== TG 20:5_22:6_22:6 ==

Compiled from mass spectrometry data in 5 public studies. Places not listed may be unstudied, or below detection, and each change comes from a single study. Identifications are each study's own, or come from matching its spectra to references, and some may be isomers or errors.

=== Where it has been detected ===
liver (Mus musculus) | 2 studies
skeletal muscle (Danio rerio) | 1 study
juvenile whole animal (Metacarcinus magister) | 1 study
kidney (Mus musculus) | 1 study
blood plasma (Mus musculus) | 1 study

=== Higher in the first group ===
LPS (5 h) vs vehicle [liver of pregnant mice at gestational day 17]: 3.5x (n=7)

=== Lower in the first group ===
Fads2 knockout vs wild type [liver of 8-10 week old male C57BL/6J mice]: 8.4x (n=3)